# Idonic acid

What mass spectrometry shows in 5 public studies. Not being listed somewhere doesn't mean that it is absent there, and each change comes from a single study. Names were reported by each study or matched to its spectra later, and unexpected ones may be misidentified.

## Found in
  leaf (Arabidopsis thaliana); 1 study
  seedling shoots (Arabidopsis thaliana); 1 study
  MDA-MB-468 cells (Homo sapiens); 1 study
  blood plasma (Mus musculus); 1 study
  whole plant (Oryza sativa); 1 study